**Daphnia magna Aminoacyl tRNA synthase complex-interacting multifunctional protein (APZ42_002158) [A0A0P6IBR2]**

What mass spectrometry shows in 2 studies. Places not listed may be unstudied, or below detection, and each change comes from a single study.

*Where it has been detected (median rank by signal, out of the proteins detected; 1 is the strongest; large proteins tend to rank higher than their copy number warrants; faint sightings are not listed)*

- gut | #1100 of 5000 (1 study)
- whole body | #1100 of 4400 (1 study)
- whole organism | #980 of 2300 (1 study)